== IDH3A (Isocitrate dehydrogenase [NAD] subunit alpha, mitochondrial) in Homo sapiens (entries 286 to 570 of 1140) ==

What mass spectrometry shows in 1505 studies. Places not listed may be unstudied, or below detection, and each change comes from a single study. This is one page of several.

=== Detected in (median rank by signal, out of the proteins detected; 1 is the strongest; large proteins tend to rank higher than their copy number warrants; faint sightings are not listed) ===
U-87 MG cells; no. 770 of 5200 (4 studies, 720 to 880)
NCI-H2030 cells; no. 800 of 5600 (2 studies, 750 to 860)
fibroblasts (Homo sapiens with Human betaherpesvirus 5); no. 890 of 6900 (1 study)
iPSC-derived dopaminergic neurons; no. 1000 of 8800 (1 study)
internal thoracic artery endothelial cells; no. 590 of 3000 (1 study)
bone marrow mesenchymal stem cells; no. 800 of 5500 (2 studies, 410 to 1200)
22Rv1 cells; no. 770 of 5100 (9 studies, middle half 420 to 840)
glioblastoma tumor; no. 610 of 3100 (1 study)
UT-7 cells; no. 830 of 5900 (1 study)
differentiated neural progenitor cells; no. 840 of 5900 (1 study)
MD55A3 cells; no. 950 of 7700 (1 study)
MCF7 and T47D cells; no. 940 of 7400 (1 study)
trophoblast stem cells; no. 790 of 5200 (2 studies, 740 to 840)
Burkitt lymphoma tumor; no. 760 of 4900 (1 study)
choroid plexus organoids; no. 870 of 6300 (1 study)
kidney cortex; no. 620 of 3100 (3 studies, 610 to 730)
tumor-associated macrophages; no. 750 of 4700 (2 studies, 430 to 1100)
B cells; no. 590 of 2900 (3 studies, 340 to 1500)
bone marrow mesenchymal progenitor cells; no. 650 of 3500 (1 study)
brown adipocytes; no. 610 of 3100 (1 study)
C-28/I2 cells; no. 680 of 3800 (1 study)
HL-60 cells; no. 750 of 4600 (6 studies, 350 to 1200)
BE(2)-C cells; no. 820 of 5400 (2 studies, 480 to 1200)
HFF-1 cells (Homo sapiens with Human betaherpesvirus 5); no. 790 of 5100 (1 study)
intestinal organoid monolayers (Homo sapiens with microbial community); no. 880 of 6300 (1 study)
LGG275 astrocytoma cells; no. 810 of 5300 (1 study)
patient-derived glioblastoma cells; no. 710 of 4100 (1 study)
KMS-34 cells; no. 760 of 4700 (1 study)
monocyte-derived mature dendritic cells; no. 700 of 3900 (1 study)
colorectal adenoma; no. 810 of 5200 (2 studies, 650 to 960)
peripheral blood leukocytes; no. 720 of 4100 (1 study)
LP-1 cells; no. 1000 of 8100 (1 study)
Hep3B2.1-7 cells; no. 910 of 6600 (1 study)
DAOY cells; no. 870 of 5900 (2 studies, 430 to 1300)
LX-2 cells; no. 960 of 7300 (2 studies, 450 to 1500)
paraganglioma; no. 660 of 3500 (1 study)
JSQ-3 cells; no. 650 of 3300 (1 study)
Hs 578T cells; no. 860 of 5600 (2 studies, 760 to 960)
A549 cells (Homo sapiens with Simian adenovirus Y25 with Severe acute respiratory syndrome coronavirus 2); no. 910 of 6400 (1 study)
451Lu cells; no. 720 of 4000 (1 study)
RD cells; no. 1000 of 7700 (2 studies, 500 to 1500)
MCF7 cells; no. 740 of 4200 (35 studies, middle half 590 to 880)
HaCaT cells; no. 550 of 2300 (10 studies, middle half 430 to 660)
SW1463 cells; no. 1100 of 8600 (1 study)
melanoma; no. 980 of 7300 (3 studies, 930 to 1100)
LNCaP cells; no. 810 of 5000 (8 studies, middle half 740 to 900)
bone marrow leukemic blasts; no. 540 of 2200 (1 study)
C3A cells; no. 680 of 3400 (1 study)
bronchial epithelial cells; no. 700 of 3700 (3 studies, 690 to 1100)
distal colon; no. 460 of 1600 (1 study)
Ishikawa cells; no. 850 of 5400 (2 studies, 640 to 1100)
K562 cells; no. 890 of 5900 (24 studies, middle half 670 to 1200)
placenta; no. 460 of 1600 (3 studies, 290 to 520)
DKFZ-BT40 cells; no. 880 of 5600 (1 study)
OVCAR-3 cells; no. 1000 of 7300 (3 studies, 620 to 1500)
gingival epithelial cells; no. 400 of 1100 (1 study)
prostate cancer organoids; no. 990 of 7100 (1 study)
dermal microvascular endothelial cells; no. 960 of 6700 (2 studies, 860 to 1100)
T24 cells; no. 940 of 6400 (2 studies, 590 to 1300)
Huh1 cells; no. 900 of 5900 (2 studies, 800 to 1000)
bone marrow; no. 730 of 3800 (2 studies, 610 to 850)
SUM159PT cells; no. 880 of 5600 (6 studies, 570 to 1600)
KARPAS-45 cells; no. 690 of 3400 (1 study)
Huh7 cells (Homo sapiens with Severe acute respiratory syndrome coronavirus 2); no. 910 of 5900 (2 studies, 470 to 1400)
PC-3 cells; no. 900 of 5800 (10 studies, middle half 790 to 1200)
SW620 cells; no. 840 of 5000 (6 studies, 610 to 1300)
colon submucosa/wall; no. 660 of 3000 (1 study)
H1944 cells; no. 620 of 2700 (1 study)
hTERT-BJ-5ta fibroblasts; no. 580 of 2300 (1 study)
AML cells; no. 930 of 6000 (3 studies, 550 to 1000)
proximal colon; no. 470 of 1600 (1 study)
endothelial colony forming cells; no. 1100 of 8300 (1 study)
NCI-H1568 cells; no. 1000 of 7200 (1 study)
exocrine pancreas parenchyma; no. 600 of 2500 (1 study)
T cells; no. 740 of 3700 (7 studies, 490 to 1700)
HepAD38 cells; no. 810 of 4400 (1 study)
Panc-1 cells; no. 890 of 5300 (9 studies, middle half 840 to 990)
ReN-derived astrocytes; no. 590 of 2300 (1 study)
GP2d cells; no. 960 of 6200 (1 study)
SK-N-BE(2) cells; no. 990 of 6600 (2 studies, 950 to 1000)
MKN45 cells; no. 600 of 2400 (1 study)
dermal lymphatic endothelial cells; no. 840 of 4600 (1 study)
Ewing sarcoma cells; no. 1100 of 7300 (1 study)
SIG-M5 cells; no. 940 of 5800 (1 study)
MOLT-4 cells; no. 920 of 5600 (2 studies, 770 to 1100)
monocyte-derived mature dendritic cells (Homo sapiens with Human alphaherpesvirus 1); no. 770 of 3900 (1 study)
HT-29 cells; no. 1000 of 7100 (6 studies, 930 to 1200)
thyroid gland; no. 780 of 4000 (3 studies, 740 to 970)
glomerulus; no. 670 of 2900 (2 studies, 640 to 690)
THP-1 cells (Homo sapiens with Mycobacterium marinum); no. 680 of 3100 (1 study)
HBEC3-KT cells; no. 840 of 4600 (1 study)
T-ALL cells; no. 860 of 4800 (2 studies, 680 to 1000)
MCF10A cells; no. 730 of 3400 (11 studies, middle half 520 to 810)
Flp-In 293 cells; no. 1100 of 7700 (1 study)
regulatory T cells; no. 690 of 3100 (1 study)
MOLM-13 cells; no. 870 of 4800 (4 studies, 690 to 1300)
P12-ICHIKAWA cells; no. 720 of 3300 (1 study)
U2OS cells; no. 870 of 4800 (20 studies, middle half 760 to 1200)
epidermal keratinocytes; no. 680 of 2900 (3 studies, 490 to 1300)
tumor; no. 990 of 6200 (1 study)
JeKo-1 cells; no. 930 of 5500 (1 study)
sperm; no. 640 of 2600 (9 studies, middle half 340 to 670)
SiHa cells; no. 480 of 1400 (1 study)
THP-1 cells; no. 840 of 4400 (18 studies, middle half 720 to 1000)
IMR-90 cells; no. 1100 of 7500 (1 study)
SCC61 cells; no. 730 of 3300 (1 study)
PNT1A cells; no. 920 of 5300 (1 study)
HPB-ALL cells; no. 720 of 3200 (1 study)
pancreatic tumor; no. 910 of 5100 (4 studies, 780 to 1300)
BLM cells; no. 1100 of 7700 (1 study)
iPSC-derived midbrain dopaminergic neurons; no. 1100 of 6800 (2 studies, 1000 to 1100)
bile duct; no. 870 of 4600 (1 study)
THP-1 macrophages (Homo sapiens with Vaccinia virus); no. 1100 of 7200 (1 study)
CaOV3 cells; no. 910 of 5000 (1 study)
NCI-H23 cells; no. 940 of 5400 (2 studies, 480 to 1400)
thoracic aorta; no. 1100 of 6800 (1 study)
subcutaneous adipose tissue; no. 720 of 3100 (4 studies, 480 to 890)
epidermis; no. 610 of 2300 (3 studies, 550 to 700)
mature monocyte-derived dendritic cells (Homo sapiens with human herpesvirus 1); no. 790 of 3800 (1 study)
MV4-11 cells; no. 1000 of 6300 (6 studies, 660 to 1500)
THP-1 macrophages; no. 740 of 3200 (11 studies, middle half 690 to 860)
metastatic tumor; no. 590 of 2100 (1 study)
QH cells; no. 770 of 3500 (1 study)
colorectal cancer organoids; no. 880 of 4600 (4 studies, 260 to 1600)
imBMEP-A cells; no. 770 of 3500 (1 study)
anterior lens capsule; no. 960 of 5500 (1 study)
NCI-H1975 cells; no. 970 of 5500 (2 studies, 910 to 1000)
iPSC-derived macrophages; no. 880 of 4500 (4 studies, 480 to 1300)
SUP-T1 cells; no. 680 of 2700 (2 studies, 660 to 690)
medulloblastoma; no. 1100 of 7700 (2 studies, 760 to 1500)
A549 cells (Homo sapiens with Influenza B virus); no. 960 of 5300 (1 study)
SK-OV-3 cells; no. 820 of 3900 (5 studies, 600 to 1500)
bronchial epithelial cells (Homo sapiens with Severe acute respiratory syndrome-related coronavirus); no. 970 of 5400 (1 study)
muscle-tendon tissue; no. 720 of 3000 (1 study)
tonsil; no. 790 of 3600 (2 studies, 780 to 800)
colon organoids; no. 970 of 5400 (2 studies, 870 to 1100)
HT-1080 cells; no. 940 of 5000 (5 studies, 690 to 1300)
aortic endothelial cells; no. 1000 of 6100 (2 studies, 700 to 1400)
NCI-H660 cells; no. 1300 of 9500 (1 study)
H1975 cells; no. 730 of 3000 (1 study)
thymus; no. 740 of 3100 (1 study)
urothelial tumoroids; no. 820 of 3800 (1 study)
Caco-2 cells (Homo sapiens with Severe acute respiratory syndrome coronavirus 2); no. 950 of 5100 (4 studies, 720 to 1000)
LN-229 cells; no. 720 of 2900 (1 study)
BT40 cells; no. 910 of 4600 (1 study)
mammary epithelial and breast cancer cell lines; no. 880 of 4300 (1 study)
monocyte-derived macrophages; no. 830 of 3900 (10 studies, middle half 590 to 960)
liver spheroids; no. 820 of 3700 (2 studies, 750 to 880)
urinary bladder; no. 910 of 4600 (1 study)
SeAx cells; no. 790 of 3500 (1 study)
brain microvascular endothelial cells; no. 940 of 4900 (5 studies, 780 to 950)
diffuse intrinsic pontine glioma cells; no. 690 of 2600 (1 study)
endothelial cells; no. 700 of 2700 (2 studies, 370 to 1000)
mesenchymal stem cells; no. 930 of 4800 (4 studies, 620 to 1400)
EGI-1 cells; no. 1000 of 5800 (1 study)
iPSC-derived retinal pigment epithelium; no. 1200 of 7600 (1 study)
CD34+ hematopoietic stem/progenitor cells; no. 1100 of 7000 (1 study)
umbilical cord blood; no. 630 of 2200 (1 study)
ovarian tumor; no. 1200 of 7300 (3 studies, 1000 to 1500)
H4 cells; no. 970 of 5100 (1 study)
BT-474 cells; no. 1000 of 5800 (4 studies, 670 to 1100)
lung tumor; no. 930 of 4700 (5 studies, 410 to 1200)
SK-MEL-147 cells; no. 1200 of 8000 (1 study)
chorionic villi; no. 380 of 770 (1 study)
Panc 10.05 cells; no. 1000 of 5500 (1 study)
kidney tubulointerstitium; no. 1100 of 6800 (1 study)
MIA PaCa-2 cells; no. 980 of 5100 (13 studies, middle half 950 to 1100)
monocyte-derived mature dendritic cells (Homo sapiens with Human alphaherpesvirus 2); no. 850 of 3900 (1 study)
bone marrow mesenchymal stromal cells; no. 950 of 4800 (2 studies, 830 to 1100)
bronchial epithelial cells (Homo sapiens with Severe acute respiratory syndrome coronavirus 2); no. 1000 of 5400 (1 study)
HCC1937 cells; no. 870 of 4100 (1 study)
conventional CD4+ T cells; no. 750 of 3000 (1 study)
LUHMES cells; no. 940 of 4700 (2 studies, 910 to 980)
NB1 cells; no. 1300 of 8300 (2 studies, 1200 to 1300)
SK-N-SH cells (Homo sapiens with Severe acute respiratory syndrome coronavirus 2); no. 940 of 4600 (1 study)
astrocytes; no. 870 of 4000 (3 studies, 640 to 1100)
CD3+ T cells; no. 770 of 3100 (1 study)
CD8+ T cells; no. 680 of 2400 (4 studies, 650 to 790)
iPSC-derived myoblasts; no. 1100 of 5700 (1 study)
SK-HEP-1 cells; no. 840 of 3600 (1 study)
SK-N-BE(2) cells (Homo sapiens with Human alphaherpesvirus 3); no. 1000 of 5600 (1 study)
BJ-5ta cells; no. 1100 of 6400 (1 study)
HEL cells; no. 1000 of 5500 (1 study)
SNU-C5 cells (Homo sapiens with Escherichia coli); no. 1300 of 9100 (1 study)
H441 cells; no. 1200 of 7600 (3 studies, 1000 to 2000)
RKO cells; no. 1000 of 5200 (9 studies, middle half 660 to 1200)
HepG2 cells; no. 1100 of 5800 (21 studies, middle half 820 to 1300)
C1R cells; no. 660 of 2200 (1 study)
OCI cells; no. 750 of 2900 (1 study)
A2780 cells; no. 1100 of 6100 (4 studies, 940 to 1500)
hair shaft; no. 300 of 440 (1 study)
DLD-1 cells; no. 920 of 4200 (8 studies, middle half 780 to 990)
liver sinusoidal endothelial cells; no. 1200 of 6800 (1 study)
intestine; no. 690 of 2400 (2 studies, 320 to 1000)
monocytes (Homo sapiens with Zika virus); no. 750 of 2800 (1 study)
cortical organoids; no. 990 of 4900 (4 studies, 610 to 1700)
luminal progenitor cells; no. 1100 of 5800 (1 study)
cultured adipocytes; no. 1100 of 6000 (1 study)
olfactory neuroepithelial cells; no. 770 of 2900 (1 study)
CCRF-CEM cells; no. 860 of 3600 (1 study)
HaCaT cells (Homo sapiens with Human alphaherpesvirus 1); no. 1100 of 5800 (1 study)
KM12 cells; no. 1100 of 5500 (2 studies, 330 to 1800)
fibroblasts; no. 1100 of 5700 (6 studies, 670 to 1800)
transplanted colon organoids; no. 980 of 4700 (1 study)
cancer cell lines; no. 1200 of 6900 (2 studies, 930 to 1500)
hTERT RPE-1 cells; no. 1200 of 7100 (3 studies, 1100 to 1800)
colorectal tumor; no. 910 of 4000 (5 studies, 720 to 1800)
MDA-MB-231 cells; no. 940 of 4300 (38 studies, middle half 690 to 1200)
LS174T cells; no. 990 of 4700 (2 studies, 650 to 1300)
SCaBER cells; no. 1100 of 5400 (1 study)
BT-549 cells; no. 1100 of 5900 (4 studies, 750 to 1300)
CuFi-5 cells; no. 880 of 3700 (1 study)
PeTa cells; no. 880 of 3700 (1 study)
HFFF-TERT fibroblasts (Homo sapiens with Human betaherpesvirus 5); no. 1200 of 7000 (2 studies, 1100 to 1400)
patient-derived tumoroids; no. 1200 of 6600 (1 study)
TEX cells; no. 1200 of 6800 (1 study)
UPMM2 cells; no. 800 of 3000 (1 study)
NCI-H929 cells; no. 1300 of 8500 (1 study)
meninges; no. 770 of 2800 (2 studies, 290 to 1200)
OCI-Ly1 cells; no. 1300 of 7900 (1 study)
NCH82 cells; no. 740 of 2600 (1 study)
cancer-associated fibroblasts; no. 1200 of 6700 (2 studies, 760 to 1600)
NALM-6 cells; no. 1300 of 8100 (1 study)
AGS cells; no. 1100 of 5300 (3 studies, 760 to 1200)
Caco-2 cells; no. 990 of 4500 (7 studies, 680 to 3300)
NCI-H1650 cells; no. 850 of 3300 (1 study)
CD34+ bone marrow cells; no. 940 of 4100 (1 study)
AC16 cells; no. 1200 of 6500 (2 studies, 820 to 1600)
neurons; no. 1100 of 5800 (1 study)
small airway; no. 760 of 2600 (1 study)
hCMEC/D3 cells; no. 1100 of 5500 (2 studies, 810 to 1400)
DU145 cells; no. 1200 of 6200 (2 studies, 1100 to 1200)
duodenum; no. 540 of 1300 (2 studies, 480 to 600)
neuroepithelial stem cells; no. 850 of 3200 (1 study)
ovarian clear cell carcinoma cells; no. 1200 of 6100 (1 study)
oral squamous cell carcinoma; no. 1000 of 4600 (1 study)
GAMG cells; no. 1300 of 7000 (2 studies, 790 to 1700)
SNU-C5 cells; no. 1300 of 8000 (1 study)
HPNE cells; no. 1100 of 4900 (1 study)
pancreatic stroma; no. 680 of 2000 (1 study)
CHME3 cells; no. 930 of 3800 (1 study)
SK-N-SH cells; no. 870 of 3300 (1 study)
MOLT-16 cells; no. 880 of 3400 (1 study)
OE19 cells; no. 860 of 3200 (1 study)
fibroblasts (Homo sapiens with human cytomegalovirus); no. 1200 of 6600 (1 study)
monocytes; no. 820 of 2900 (4 studies, 560 to 910)
RMG-1 cells; no. 760 of 2500 (1 study)
umbilical vein endothelial cells; no. 980 of 4100 (6 studies, 760 to 1800)
liver endothelial cells; no. 1400 of 8400 (1 study)
HUVEC; no. 1200 of 6300 (6 studies, 880 to 1600)
gastric tumor tissue; no. 590 of 1500 (1 study)
mature monocyte-derived dendritic cells (Homo sapiens with human herpesvirus 2); no. 950 of 3800 (1 study)
UMRC-2 cells; no. 760 of 2400 (1 study)
iris; no. 810 of 2800 (1 study)
breast tumor; no. 990 of 4100 (7 studies, 560 to 1400)
visceral adipose tissue; no. 740 of 2300 (3 studies, 600 to 870)
brain endothelial cells; no. 1400 of 8500 (1 study)
SNU-387 cells; no. 1200 of 6300 (2 studies, 820 to 1700)
synovial fibroblasts; no. 1000 of 4100 (2 studies, 930 to 1100)
trophectoderm stem cells; no. 860 of 3000 (1 study)
induced neurons; no. 1200 of 5900 (5 studies, 730 to 1900)
aortic smooth muscle cells; no. 1100 of 5300 (1 study)
lung endothelial cells; no. 1400 of 8500 (1 study)
honeycomb cyst airway; no. 930 of 3500 (1 study)
iPSC-derived astrocytes; no. 1300 of 6800 (4 studies, 270 to 1700)
MDA-MB-468 cells; no. 1200 of 5600 (5 studies, 730 to 1600)
glomeruli; no. 1000 of 4000 (2 studies, 720 to 1300)
HFFF2 cells; no. 1300 of 6700 (1 study)
H292 cells; no. 650 of 1700 (1 study)
WaGa cells (Homo sapiens with Merkel cell polyomavirus); no. 1000 of 4200 (1 study)
UPMM3 cells; no. 910 of 3200 (1 study)
skin fibroblasts; no. 1000 of 4300 (8 studies, middle half 900 to 1400)
AML blasts; no. 1200 of 5800 (2 studies, 670 to 1800)
gastric tumor tissue immune cells; no. 650 of 1600 (1 study)
LN-18 cells; no. 770 of 2300 (1 study)
trophectoderm-like cells; no. 1500 of 8600 (1 study)
dermal fibroblasts; no. 1200 of 5300 (10 studies, middle half 940 to 1700)
keratinocytes; no. 1000 of 4100 (6 studies, 610 to 1200)
iPSC-derived neurons; no. 1300 of 6600 (5 studies, 680 to 2700)
kidney endothelial cells; no. 1500 of 8500 (1 study)
iPSC-derived neuronal cells; no. 1400 of 7600 (1 study)
head and neck squamous cell carcinoma tumor; no. 1600 of 9200 (1 study)
iPSC-derived neural cells; no. 1500 of 8300 (1 study)
SK-N-SH cells (Homo sapiens with West Nile virus); no. 940 of 3200 (1 study)
cardiac endothelial cells; no. 1500 of 8400 (1 study)